== Bos taurus Large ribosomal subunit protein eL6 (RPL6) ==

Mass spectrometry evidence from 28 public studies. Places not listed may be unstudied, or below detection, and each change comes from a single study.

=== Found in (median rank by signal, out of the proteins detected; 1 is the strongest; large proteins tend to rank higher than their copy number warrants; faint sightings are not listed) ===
- myoblasts; no. 49 of 4800 (1 study)
- granulosa cells; no. 110 of 4100 (1 study)
- anterior pituitary; no. 170 of 3800 (1 study)
- submandibular gland; no. 160 of 3100 (1 study)
- endometrial epithelial cells; no. 120 of 1700 (1 study)
- MDBK cells; no. 240 of 3100 (1 study)
- blastocyst; no. 210 of 2000 (1 study)
- MDBK cells (Bos taurus with Caprine alphaherpesvirus 1); no. 260 of 3100 (1 study)
- peripheral blood lymphocytes; no. 270 of 1900 (1 study)
- kidney; no. 490 of 5200 (1 study)
- testis; no. 470 of 4400 (1 study)
- milk somatic cells; no. 390 of 1500 (1 study)
- rumen epithelium; no. 610 of 3000 (1 study)
- oocytes; no. 310 of 700 (2 studies, 300 to 320)
- soft palate epithelial cells (Bos taurus with Foot-and-mouth disease virus); no. 580 of 2400 (1 study)
- 4-6 cell embryo; no. 490 of 1600 (1 study)
- embryo; no. 600 of 1700 (1 study)
- 8-12 cell embryo; no. 610 of 1600 (1 study)
- arcuate nucleus; no. 1400 of 4300 (1 study)
- cerebral cortex; no. 770 of 1200 (1 study)
- sperm; no. 1600 of 2500 (1 study)

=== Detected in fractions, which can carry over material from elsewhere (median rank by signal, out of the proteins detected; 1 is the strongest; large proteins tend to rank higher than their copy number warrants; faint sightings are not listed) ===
- uterine fluid, extracellular vesicles; no. 90 of 1600 (2 studies, 80 to 100)
- ovarian cortex, decellularized extracellular matrix; no. 290 of 1900 (1 study)
- liver, membranes; no. 220 of 1000 (1 study)
- bone, guanidine HCl extract; no. 180 of 620 (1 study)
- oviduct, decellularized extracellular matrix; no. 430 of 2500 (1 study)
- ovarian medulla, decellularized extracellular matrix; no. 470 of 2200 (1 study)
- endometrium, decellularized extracellular matrix; no. 440 of 1900 (1 study)
- heart, mitochondria; no. 590 of 3500 (1 study)
- rod outer segments, membranes; no. 640 of 2900 (1 study)

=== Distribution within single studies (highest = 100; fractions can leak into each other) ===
- blastocyst 100, 4-6 cell embryo 33, 8-12 cell embryo 26

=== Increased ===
- estrous cycle day 3-4 vs day 1-2 [corpus luteum of German Fleckvieh dairy cows]: 2.4x (n=8)
- pregnancy month >7 vs month 1-2 [corpus luteum of German Fleckvieh dairy cows]: 2.8x (n=8)
- blastocyst vs 8-12 cell stage [pools of 4 in vivo-developed embryos from Holstein donor cows]: 2.9x (n=4)

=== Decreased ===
- conventional differentiation medium vs undifferentiated myoblasts in myoblast medium [primary bovine myoblast lines derived from skeletal muscle and expanded in culture]: 1.9x (n=2)

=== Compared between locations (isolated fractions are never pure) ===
- outer cortex region 1 vs outer cortex region 2 [insoluble fraction of lens cortex fiber cells from bovine lenses]: 3x higher (n=4)
- outer cortex region 1 vs outer cortex region 2 [soluble fraction of lens cortex fiber cells from bovine lenses]: 8.2x higher (n=4)
- ovarian cortex vs ovarian medulla [Bos taurus decellularized extracellular matrix]: 1.8x higher (n=10)